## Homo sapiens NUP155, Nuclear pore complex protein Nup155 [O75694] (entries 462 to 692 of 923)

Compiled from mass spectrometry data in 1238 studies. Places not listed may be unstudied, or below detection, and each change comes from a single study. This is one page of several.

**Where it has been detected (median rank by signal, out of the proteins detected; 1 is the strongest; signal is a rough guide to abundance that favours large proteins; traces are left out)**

THP-1 macrophages — no. 1400 of 4900 (7 studies, 930 to 2200)
RMG-1 cells — no. 1000 of 2500 (1 study)
regulatory T cells — no. 1100 of 3100 (1 study)
RPMI-8226 cells — no. 1600 of 6200 (2 studies, 1500 to 1700)
SK-OV-3 cells — no. 1400 of 4800 (3 studies, 1100 to 1700)
HPAC cells — no. 990 of 2400 (3 studies, 570 to 1100)
ovarian carcinoma — no. 1300 of 4400 (1 study)
induced hepatocytes — no. 1600 of 5900 (1 study)
CD3+ T cells — no. 1100 of 3100 (1 study)
CD4+ CAR-T cells — no. 1500 of 5100 (1 study)
pelvis bone marrow — no. 1500 of 5500 (1 study)
iPSC-derived neural stem cells (Homo sapiens with Dengue virus) — no. 790 of 1500 (1 study)
colon organoids — no. 1200 of 3300 (3 studies, 440 to 1400)
pancreatic islets — no. 1600 of 5800 (2 studies, 1300 to 1800)
iPSC-derived cardiomyocyte differentiation culture — no. 1400 of 4400 (1 study)
iPSC-derived astrocytes (Homo sapiens with JC polyomavirus) — no. 1800 of 7600 (1 study)
H460 cells — no. 1400 of 4800 (2 studies, 1100 to 1700)
SK-N-BE(2)-C cells — no. 1400 of 4700 (1 study)
myocardium — no. 1100 of 2800 (1 study)
PL45 cells — no. 1000 of 2500 (1 study)
C-33 A cells — no. 760 of 1400 (1 study)
LN-18 cells — no. 980 of 2300 (1 study)
143B cells — no. 1400 of 4500 (1 study)
T cells — no. 1300 of 3900 (6 studies, 760 to 1800)
iPSC-derived neural stem cells — no. 800 of 1500 (1 study)
bronchial epithelial cells (Homo sapiens with Severe acute respiratory syndrome-related coronavirus) — no. 1500 of 5400 (1 study)
bile duct — no. 1400 of 4600 (1 study)
Huh7 xenograft tumor (Homo sapiens with Mus musculus) — no. 1400 of 4400 (1 study)
iPSC-derived microglia — no. 1700 of 6500 (3 studies, 1000 to 2000)
conventional CD4+ T cells — no. 1100 of 3000 (1 study)
UMRC-2 cells — no. 1000 of 2400 (1 study)
HPAF-II cells — no. 1100 of 2700 (3 studies, 960 to 1400)
adipose-derived stem cells — no. 1200 of 3100 (1 study)
OMM2.5 cells — no. 1200 of 3400 (1 study)
HFE cells — no. 860 of 1700 (1 study)
Capan-2 cells — no. 1000 of 2400 (3 studies, 910 to 1200)
cortical plate — no. 1100 of 2600 (1 study)
dentate gyrus — no. 1500 of 4900 (1 study)
HT-29 cells — no. 1800 of 7100 (6 studies, 910 to 1900)
NCI-H2030 cells — no. 1600 of 5600 (2 studies, 1400 to 1800)
skull bone marrow — no. 1400 of 4300 (1 study)
SUIT-2 cells — no. 1000 of 2300 (2 studies, 960 to 1100)
bronchial epithelial cells (Homo sapiens with Severe acute respiratory syndrome coronavirus 2) — no. 1600 of 5400 (1 study)
MFM223 and MDA-MB-231 cells — no. 1800 of 6900 (1 study)
NIH:OVCAR-3 cells — no. 1500 of 4900 (1 study)
chronic lymphocytic leukemia cells — no. 1300 of 3800 (3 studies, 680 to 1500)
MKN45 cells — no. 1100 of 2400 (1 study)
SUP-T1 cells — no. 1100 of 2700 (2 studies, 860 to 1400)
iPSC-derived neurons — no. 1800 of 6800 (6 studies, 670 to 3400)
vertebra bone marrow — no. 1600 of 5400 (1 study)
jejunal enteroids — no. 1800 of 6700 (1 study)
MCF10A cells — no. 1500 of 4500 (10 studies, middle half 940 to 1600)
mobilized peripheral blood CD34+ cells — no. 2000 of 8300 (1 study)
dermal lymphatic endothelial cells — no. 1500 of 4600 (1 study)
CHP-212 cells — no. 960 of 1900 (1 study)
skeletal muscle myotubes — no. 1300 of 3400 (2 studies, 810 to 1800)
BT40 cells — no. 1500 of 4600 (1 study)
SiHa cells (Homo sapiens with Human papillomavirus type 16) — no. 1400 of 3900 (1 study)
MNT-1 cells — no. 1700 of 5800 (2 studies, 780 to 2600)
BeWo b30 cells — no. 1400 of 4000 (1 study)
H1975 cells — no. 1200 of 3000 (1 study)
Huh7 cells (Homo sapiens with Dengue virus) — no. 950 of 1800 (1 study)
coronary artery endothelial cells — no. 1300 of 3400 (2 studies, 1200 to 1400)
LGG275 astrocytoma cells — no. 1600 of 5300 (1 study)
blood neutrophils — no. 1400 of 3900 (8 studies, middle half 1300 to 1700)
teratoma — no. 1300 of 3400 (1 study)
adrenal gland — no. 1800 of 6300 (3 studies, 1700 to 1800)
brain endothelial cells — no. 2100 of 8500 (1 study)
NUGC cells — no. 1100 of 2200 (1 study)
pancreatic tumor — no. 2100 of 8200 (2 studies, 1600 to 2500)
iPSC-derived cortical neurons — no. 1700 of 5500 (2 studies, 1400 to 2100)
Ishikawa cells — no. 1700 of 5400 (2 studies, 1200 to 2200)
dental pulp stem cells — no. 1500 of 4400 (1 study)
intracellular in epithelial cells (Pseudomonas aeruginosa with Homo sapiens) — no. 1500 of 4200 (1 study)
luminal progenitor cells — no. 1800 of 5800 (1 study)
leukemic stem/progenitor cells — no. 2100 of 7800 (1 study)
pelvis — no. 1700 of 5400 (1 study)
HCT-15 cells — no. 1700 of 5400 (1 study)
podocytes — no. 1200 of 2700 (2 studies, 1100 to 1300)
OCI cells — no. 1300 of 2900 (1 study)
neural stem cell spheroids — no. 1200 of 2600 (1 study)
trophoblast stem cells — no. 1700 of 5200 (2 studies, 1200 to 2200)
EBC-1 cells — no. 1700 of 5000 (2 studies, 1500 to 1800)
granulosa cells — no. 1500 of 4000 (4 studies, 900 to 2100)
lung tumor — no. 1600 of 4700 (5 studies, 580 to 2800)
bone marrow leukemic blasts — no. 1100 of 2200 (1 study)
RCC4 cells — no. 1900 of 6300 (1 study)
hepatocytes — no. 1700 of 5100 (3 studies, 1700 to 1900)
RPTEC/TERT1 cells — no. 1400 of 3300 (2 studies, 1100 to 1600)
endothelial colony forming cells — no. 2200 of 8300 (1 study)
kidney organoids — no. 1500 of 4200 (1 study)
mammary xenograft tumor (Homo sapiens with Mus musculus) — no. 2100 of 8100 (1 study)
SCC-25 cells — no. 1400 of 3300 (1 study)
hTERT-BJ-5ta fibroblasts — no. 1200 of 2300 (1 study)
adipose tissue mast cells — no. 1300 of 3000 (1 study)
cholangiocytes — no. 2100 of 7500 (1 study)
Mast97 cells — no. 2300 of 8700 (1 study)
low-density neutrophils — no. 1400 of 3200 (1 study)
SNU-387 cells — no. 1900 of 6300 (2 studies, 1600 to 2300)
prostate cancer organoids — no. 2100 of 7100 (1 study)
umbilical vein endothelial cells — no. 1800 of 5600 (4 studies, 1300 to 2300)
head and neck squamous cell carcinoma tumor — no. 2400 of 9200 (1 study)
aortic endothelial cells — no. 1900 of 6100 (2 studies, 1600 to 2200)
KCNR cells — no. 2300 of 8700 (1 study)
skin organoid epidermis — no. 2100 of 7100 (1 study)
SU-DIPGXIII cells — no. 1300 of 2600 (1 study)
neurons — no. 1900 of 5800 (1 study)
amniotic fluid cells — no. 1300 of 2700 (1 study)
lung microvascular endothelial cells — no. 1700 of 4600 (1 study)
SK-MEL-2 cells — no. 2000 of 6600 (1 study)
diffuse intrinsic pontine glioma cells — no. 1400 of 3300 (1 study)
exocrine pancreas — no. 1900 of 5800 (2 studies, 1800 to 2100)
double-positive cells — no. 1900 of 5800 (1 study)
3D bone model — no. 1500 of 3300 (1 study)
MAST109 cells — no. 2300 of 8700 (1 study)
meibomian gland carcinoma cells — no. 1500 of 3800 (1 study)
synovial fibroblasts — no. 2000 of 6000 (1 study)
pluripotent stem cell-derived neurons — no. 1600 of 4100 (1 study)
intestine — no. 1300 of 2600 (1 study)
A549-ACE2 cells (Homo sapiens with Severe acute respiratory syndrome-related coronavirus) — no. 1900 of 5700 (1 study)
brainstem organoids — no. 1400 of 3000 (1 study)
H1944 cells — no. 1300 of 2700 (1 study)
HFF-1 cells — no. 1900 of 5400 (3 studies, 1000 to 2100)
AGS cells — no. 1800 of 5300 (3 studies, 1700 to 1900)
kidney tubular epithelial cells — no. 2500 of 9200 (1 study)
iPSC-derived macrophages — no. 1900 of 5300 (3 studies, 1800 to 2100)
mesenchymal stem cells — no. 1800 of 4800 (4 studies, 900 to 2100)
cardiac endothelial cells — no. 2400 of 8400 (1 study)
ReN-derived astrocytes — no. 1200 of 2300 (1 study)
AMO-1 cells — no. 1600 of 3900 (2 studies, 1600 to 1700)
kidney endothelial cells — no. 2400 of 8500 (1 study)
epithelial cells — no. 1400 of 2900 (1 study)
iPSC-derived cardioids — no. 1800 of 4600 (1 study)
HFE145 cells — no. 1300 of 2400 (1 study)
neutrophils — no. 1400 of 3100 (4 studies, 800 to 2300)
transplanted colon organoids — no. 1800 of 4700 (1 study)
lung endothelial cells — no. 2400 of 8500 (1 study)
CFPAC-1 cells — no. 1200 of 2200 (2 studies, 1100 to 1400)
skin — no. 1600 of 3600 (8 studies, middle half 970 to 1800)
hepatocyte-like cells — no. 1500 of 3300 (1 study)
HPDE cells — no. 1300 of 2500 (1 study)
Huh7 cells (Homo sapiens with Zika virus) — no. 1100 of 1800 (1 study)
exocrine pancreas parenchyma — no. 2000 of 5900 (1 study)
MUTZ-3 cells — no. 1700 of 4200 (1 study)
telencephalic organoids — no. 2100 of 5900 (1 study)
pheochromocytoma cells — no. 1600 of 3600 (1 study)
limbal epithelial stem cells — no. 1700 of 4100 (1 study)
skull — no. 1900 of 5100 (1 study)
HCC1937 cells — no. 1700 of 4100 (1 study)
skin fibroblasts — no. 1700 of 4100 (9 studies, middle half 1400 to 2600)
stem cell-derived islets — no. 1800 of 4700 (1 study)
intrahepatic cholangiocarcinoma cell lines — no. 1400 of 2700 (1 study)
colon cancer cells — no. 2100 of 6100 (1 study)
liver endothelial cells — no. 2500 of 8400 (1 study)
placenta — no. 1400 of 2500 (1 study)
keratinocytes — no. 1700 of 4100 (6 studies, 800 to 2300)
pancreas — no. 1800 of 4500 (5 studies, 1600 to 2100)
blood outgrowth endothelial cells — no. 2500 of 8300 (1 study)
pancreatic tumor epithelium — no. 1500 of 3200 (1 study)
AC16 cells (Homo sapiens with Severe acute respiratory syndrome coronavirus 2) — no. 1800 of 4400 (1 study)
sputum — no. 1400 of 2600 (1 study)
esophagus — no. 1900 of 4600 (4 studies, 850 to 2100)
Huh7 cells (Homo sapiens with Poliovirus) — no. 1200 of 1800 (1 study)
liver spheroids — no. 2100 of 5900 (1 study)
liver metastasis — no. 2300 of 7000 (1 study)
kidney — no. 1800 of 4200 (4 studies, 1600 to 3000)
H1299 cells — no. 2400 of 7300 (3 studies, 1600 to 3100)
cartilage chondrocytes — no. 1600 of 3100 (1 study)
activated CD4+ T cells — no. 1700 of 3400 (1 study)
pancreatic stroma — no. 2100 of 5300 (1 study)
vertebra — no. 2200 of 5700 (1 study)
epidermal keratinocytes — no. 1700 of 3400 (2 studies, 1300 to 2100)
low-grade serous ovarian carcinoma cell lines — no. 2100 of 5500 (1 study)
SK-N-SH cells (Homo sapiens with Severe acute respiratory syndrome coronavirus 2) — no. 2000 of 4600 (1 study)
THP-1 cells (Homo sapiens with Mycobacterium marinum) — no. 1600 of 3100 (1 study)
olfactory neuroepithelial cells — no. 1600 of 2900 (1 study)
myoblasts — no. 1500 of 2700 (2 studies, 1200 to 1800)
glioblastoma primary cells — no. 1600 of 3200 (1 study)
oral squamous cell carcinoma — no. 2000 of 4600 (1 study)
frontal lobe — no. 1600 of 3000 (1 study)
colorectal tumor — no. 1900 of 4000 (5 studies, 1100 to 2600)
internal thoracic artery endothelial cells — no. 1600 of 3000 (1 study)
H226 cells — no. 1600 of 3100 (1 study)
skin-derived mast cells — no. 1900 of 4100 (1 study)
pleura — no. 2200 of 5500 (1 study)
iris — no. 1600 of 2800 (1 study)
ileum — no. 1800 of 3500 (1 study)
prefrontal cortex — no. 2700 of 8500 (1 study)
induced regulatory T cells — no. 1700 of 3500 (1 study)
skin mast cells — no. 1600 of 2900 (1 study)
MDA-MB-415 cells — no. 1900 of 4000 (1 study)
nasal epithelium ALI culture — no. 2000 of 4300 (1 study)
nasal epithelium ALI culture (Homo sapiens with Severe acute respiratory syndrome coronavirus 2) — no. 2000 of 4300 (1 study)
thyroid — no. 1300 of 1900 (1 study)
NUGC-4 cells — no. 1400 of 2300 (1 study)
colon — no. 2000 of 4400 (5 studies, 1700 to 2800)
iPSC-derived dopaminergic neurons — no. 2900 of 8800 (1 study)
HepaRG cells — no. 1400 of 2200 (1 study)
bone marrow plasma cells — no. 2200 of 4900 (2 studies, 1800 to 2500)
cardiac fibroblasts — no. 1500 of 2400 (1 study)
stem cell-derived cardiomyocyte aggregates — no. 1900 of 4000 (1 study)
monocyte-derived macrophages — no. 2300 of 5700 (6 studies, 1900 to 3200)
tumor — no. 2500 of 6200 (1 study)
QH cells — no. 1800 of 3500 (1 study)
HMEC-1 cells — no. 1800 of 3300 (1 study)
cytotrophoblast progenitor cells — no. 1700 of 2900 (1 study)
breast — no. 2500 of 6600 (2 studies, 2400 to 2700)
colon mucosa — no. 2000 of 4200 (3 studies, 1800 to 2100)
Huh-7 Lunet cells — no. 1600 of 2700 (1 study)
colon goblet cells — no. 2600 of 6800 (1 study)
SK-HEP-1 cells — no. 1900 of 3600 (1 study)
carotid atherosclerotic plaque — no. 2100 of 4400 (1 study)
HGEK-16 gingival keratinocytes (Homo sapiens with Aggregatibacter aphrophilus) — no. 1800 of 3300 (1 study)
adrenal medulla — no. 1600 of 2400 (1 study)
bone marrow mesenchymal progenitor cells — no. 1900 of 3500 (1 study)
myoblasts (Homo sapiens with Zika virus) — no. 1800 of 3300 (1 study)
myotubes — no. 1600 of 2500 (3 studies, 1200 to 2800)
jejunal mucosa — no. 2600 of 6400 (1 study)
HGEK-16 gingival keratinocytes — no. 1800 of 3100 (1 study)
RD cells (Homo sapiens with Enterovirus A71) — no. 1600 of 2600 (1 study)
macrophages — no. 1900 of 3600 (2 studies, 1700 to 2200)
umbilical cord blood — no. 1500 of 2200 (1 study)
HGEK-16 gingival keratinocytes (Homo sapiens with Aggregatibacter aphrophilus with Aggregatibacter actinomycetemcomitans) — no. 1900 of 3300 (1 study)
tonsil — no. 2300 of 5000 (1 study)
CD8+ T cell clones — no. 1800 of 2800 (1 study)
dermal fibroblasts — no. 2400 of 5300 (10 studies, middle half 2200 to 2800)
mature monocyte-derived dendritic cells (Homo sapiens with human herpesvirus 1) — no. 2000 of 3800 (1 study)
cardiac organoids — no. 2400 of 5200 (2 studies, 2300 to 2500)
HGEK-16 gingival keratinocytes (Homo sapiens with Aggregatibacter actinomycetemcomitans) — no. 1900 of 3300 (1 study)
lung adenocarcinoma cells — no. 2800 of 7100 (2 studies, 2800 to 2900)
anterior lens capsule — no. 2500 of 5500 (1 study)